**Runt-related transcription factor 1 (RUNX1) in Homo sapiens (entries 1 to 163 of 327)**

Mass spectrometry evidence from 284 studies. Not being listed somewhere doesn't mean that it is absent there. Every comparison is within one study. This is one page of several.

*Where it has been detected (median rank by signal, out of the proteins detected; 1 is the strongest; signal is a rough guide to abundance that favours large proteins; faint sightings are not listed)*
* myotubes [#430 of 4800 (1 study)]
* T-ALL cells [#950 of 4800 (2 studies, 660 to 1200)]
* CD4+ CAR-T cells [#1000 of 5100 (1 study)]
* MOLT-4 cells [#1100 of 5600 (2 studies, 610 to 1600)]
* Jurkat cells [#1200 of 5900 (18 studies, middle half 850 to 1600)]
* P12-ICHIKAWA cells [#910 of 3300 (1 study)]
* CCRF-CEM cells [#970 of 3600 (1 study)]
* HEL92.1.7 cells [#1400 of 5800 (1 study)]
* SEM cells [#1600 of 8100 (1 study)]
* peripheral blood leukocytes [#1200 of 4100 (1 study)]
* PEER cells [#1100 of 3400 (1 study)]
* HEL cells [#1500 of 5500 (1 study)]
* mobilized peripheral blood CD34+ cells [#1900 of 8300 (1 study)]
* leukemic stem/progenitor cells [#1900 of 7800 (1 study)]
* RS4;11 cells [#1600 of 5800 (1 study)]
* LOUCY cells [#1300 of 3600 (1 study)]
* SK-MEL-147 cells [#2000 of 8000 (1 study)]
* MOLT-16 cells [#1300 of 3400 (1 study)]
* AML cells [#1700 of 5400 (2 studies, 1400 to 2000)]
* CD34+ hematopoietic stem/progenitor cells [#2000 of 7000 (1 study)]
* LN-229 cells [#1400 of 2900 (1 study)]
* HEK293 Flp-In cells [#2400 of 8400 (1 study)]
* Kasumi-1 cells [#2000 of 5900 (1 study)]
* HSB-2 cells [#1500 of 3300 (1 study)]
* skin tumor [#2200 of 6500 (1 study)]
* HPB-ALL cells [#1500 of 3200 (1 study)]
* AML blasts [#2100 of 5800 (2 studies, 1900 to 2200)]
* naive T cells [#2000 of 5400 (1 study)]
* skull [#1600 of 3300 (1 study)]
* IMR-90 cells [#2400 of 7500 (1 study)]
* acute myeloid leukemia cells [#1900 of 4300 (1 study)]
* KARPAS-45 cells [#1700 of 3400 (1 study)]
* peripheral blood leukemia cells [#2200 of 5600 (3 studies, 1900 to 2700)]
* peripheral blood AML blasts [#2200 of 5500 (1 study)]
* cartilage chondrocytes [#1700 of 3100 (1 study)]
* PEO1 cells [#2500 of 6300 (1 study)]
* memory T cells [#2300 of 5500 (1 study)]
* SET-2 cells [#2400 of 5900 (1 study)]
* CD34+ bone marrow cells [#2000 of 4100 (1 study)]
* thoracic aorta [#2600 of 6800 (1 study)]
* H441 cells [#2800 of 7600 (3 studies, 2000 to 4100)]
* OCI-AML2 cells [#2500 of 6100 (1 study)]
* THP-1 cells [#2500 of 6000 (11 studies, middle half 2300 to 2900)]
* CD4+ T cells [#2900 of 7700 (2 studies, 2300 to 3400)]
* CD3+ T cells [#1800 of 3100 (1 study)]
* HT-1080 cells [#2600 of 6200 (2 studies, 1900 to 3300)]
* ME-1 cells [#2500 of 5800 (1 study)]
* SIG-M5 cells [#2600 of 5800 (1 study)]
* HaCaT cells [#2900 of 7500 (4 studies, 2400 to 5000)]
* T-REx-293 cells [#3200 of 8900 (1 study)]
* SKM-1 cells [#2600 of 6000 (1 study)]
* KYSE-270 cells [#3100 of 8300 (1 study)]
* OCI-AML5 cells [#2600 of 5900 (1 study)]
* KG-1a cells [#2700 of 6000 (1 study)]
* MOLM-13 cells [#2400 of 4800 (4 studies, 1500 to 3100)]
* SW620 cells [#2800 of 6700 (4 studies, 2300 to 4400)]
* luminal progenitor cells [#2700 of 5800 (1 study)]
* SU.86.86 cells [#3100 of 7900 (1 study)]
* KBM-7 cells [#3100 of 7500 (1 study)]
* MV4-11 cells [#2900 of 6700 (5 studies, 2200 to 4300)]
* CD8+ CAR-T cells [#2800 of 6400 (1 study)]
* SW480 cells [#3200 of 7900 (5 studies, 3000 to 4300)]
* U1 cells (Homo sapiens with Human immunodeficiency virus 1) [#2900 of 6400 (1 study)]
* induced regulatory T cells [#2200 of 3500 (1 study)]
* CD4+CCR6+ T cells [#2600 of 5000 (1 study)]
* UT-7 cells [#2800 of 5900 (1 study)]
* KG-1 cells [#2900 of 6000 (1 study)]
* U937 cells [#2800 of 5800 (5 studies, 920 to 3100)]
* PLB-985 cells [#2800 of 5900 (1 study)]
* articular chondrocytes [#3200 of 7200 (1 study)]
* breast tumor [#2600 of 4700 (2 studies)]
* EBC-1 cells [#3100 of 7100 (1 study)]
* MIA PaCa-2 cells [#3100 of 6500 (4 studies, 1400 to 3900)]
* regulatory T cells [#2100 of 3100 (1 study)]
* conventional CD4+ T cells [#2100 of 3000 (1 study)]
* NB4 cells [#2700 of 4900 (2 studies, 2500 to 2800)]
* T cells [#2400 of 4000 (3 studies, 350 to 3100)]
* PL-21 cells [#2900 of 5700 (1 study)]
* pancreatic cancer cells [#3000 of 6300 (1 study)]
* skin-derived mast cells [#2500 of 4100 (1 study)]
* OPM-2 cells [#3500 of 8100 (1 study)]
* peripheral blood mononuclear cells [#3100 of 6500 (2 studies)]
* MEG-01 cells [#3300 of 7300 (2 studies, 3000 to 3600)]
* A375 cells [#3400 of 7400 (4 studies, 2700 to 3500)]
* ALL-SIL cells [#2200 of 3300 (1 study)]
* SNU-C5 cells (Homo sapiens with Escherichia coli) [#3700 of 9100 (1 study)]
* BT-549 cells [#3400 of 7500 (1 study)]
* K562 cells [#3300 of 7000 (12 studies, middle half 2900 to 3900)]
* activated CD4+ T cells [#2300 of 3400 (1 study)]
* iPSC-derived macrophages [#3800 of 9100 (1 study)]
* U2OS cells [#3500 of 7500 (8 studies, middle half 2700 to 4300)]
* TEX cells [#3300 of 6800 (1 study)]
* SNU-C5 cells [#3600 of 8000 (1 study)]
* EOL-1 cells [#3100 of 5900 (1 study)]
* NCI-H660 cells [#4000 of 9500 (1 study)]
* HaCaT cells (Homo sapiens with Human alphaherpesvirus 1) [#3300 of 6600 (1 study)]
* SeAx cells [#2400 of 3500 (1 study)]
* blood neutrophils [#2800 of 4400 (2 studies, 2700 to 2900)]
* colorectal cancer organoids [#3400 of 6400 (1 study)]
* HMy2.C1R cells [#3700 of 7700 (1 study)]
* monocytes [#2600 of 3900 (1 study)]
* giant cell tumor of bone cells [#3600 of 7000 (1 study)]
* ML-2 cells [#3300 of 5800 (1 study)]
* NALM-6 cells [#3900 of 8100 (1 study)]
* ARPE-19 cells [#3900 of 8300 (1 study)]
* SUM159PT cells [#3500 of 6400 (1 study)]
* B cells [#3000 of 4900 (2 studies, 1400 to 4700)]
* BLM cells [#3800 of 7700 (1 study)]
* Ramos cells [#3200 of 5400 (2 studies, 2600 to 3800)]
* lung tumor [#3600 of 6800 (2 studies, 3000 to 4300)]
* HFFF-TERT fibroblasts (Homo sapiens with Human betaherpesvirus 5) [#3500 of 6200 (1 study)]
* ERα-CALUX cells [#3100 of 4700 (1 study)]
* A431 cells [#4000 of 8000 (2 studies, 3600 to 4500)]
* dermal fibroblasts [#3500 of 6100 (2 studies, 3100 to 4000)]
* fibroblasts [#3900 of 7600 (1 study)]
* AC16 cells (Homo sapiens with Severe acute respiratory syndrome coronavirus 2) [#3000 of 4400 (1 study)]
* patient-derived tumoroids [#3700 of 6600 (1 study)]
* mesenchymal stem cells [#3800 of 6900 (2 studies, 3600 to 3900)]
* HT-29 cells [#4200 of 8600 (2 studies, 1800 to 6700)]
* HL-60 cells [#3500 of 5700 (3 studies, 2400 to 3600)]
* organotypic epidermis [#3800 of 6700 (1 study)]
* Mono-Mac-6 cells [#3600 of 6000 (1 study)]
* NCI-H292 cells [#3600 of 6000 (1 study)]
* OCI-Ly1 cells [#4100 of 7900 (1 study)]
* RC-K8 cells [#4100 of 7800 (1 study)]
* MDA-MB-231 cells [#3700 of 6400 (12 studies, middle half 3300 to 4200)]
* tonsil [#3300 of 5000 (1 study)]
* 1321N1 cells [#4900 of 11000 (1 study)]
* HFFF-TERT fibroblasts (Homo sapiens with Vaccinia virus) [#4000 of 7200 (1 study)]
* HMC3 cells [#4300 of 8100 (2 studies, 3200 to 5300)]
* MM6 cells [#3700 of 5900 (1 study)]
* OVCAR-8 cells [#3900 of 6600 (1 study)]
* EGI-1 cells [#3700 of 5800 (1 study)]
* MelJuSo cells [#4000 of 6700 (1 study)]
* NCI-H1975 cells [#4300 of 7900 (1 study)]
* jejunal enteroids [#4000 of 6700 (1 study)]
* MM1 cells [#3900 of 6400 (2 studies, 3600 to 4300)]
* granulosa cells [#3700 of 5700 (1 study)]
* THP-1 cells (Homo sapiens with Semliki Forest virus) [#3400 of 4900 (1 study)]
* colon cancer cells [#3900 of 6100 (1 study)]
* liver metastasis [#4200 of 7000 (1 study)]
* Hs 578T cells [#3700 of 5600 (2 studies, 3700 to 3800)]
* prostate cancer organoids [#4200 of 7100 (1 study)]
* HFFF-TERT fibroblasts [#4200 of 7000 (1 study)]
* MD55A3 cells [#4400 of 7700 (1 study)]
* SNU-387 cells [#4000 of 6300 (2 studies, 3300 to 4700)]
* KM12 cells [#4200 of 6700 (1 study)]
* TIG-3 cells [#4200 of 6700 (1 study)]
* LPS141 cells [#4200 of 6600 (1 study)]
* LS1034 cells [#4600 of 7900 (1 study)]
* lung [#5200 of 9800 (2 studies, 4300 to 6000)]
* pancreas [#4100 of 6200 (1 study)]
* N/TERT-1 keratinocytes [#4400 of 6900 (1 study)]
* osteosarcoma cells [#4400 of 7100 (1 study)]
* PC-3 cells [#4600 of 7500 (4 studies, 2800 to 6000)]
* LS180 cells [#5600 of 11000 (1 study)]
* PSN1 cells [#5100 of 8900 (1 study)]
* iPSC-derived endothelial cells [#4400 of 6700 (1 study)]
* RKO cells [#4700 of 7300 (1 study)]
* MDA-MB-468 cells [#5700 of 11000 (1 study)]
* osteoblasts [#4700 of 7100 (1 study)]
* BT-20 cells [#5000 of 8100 (1 study)]
* foreskin fibroblasts [#4800 of 7200 (1 study)]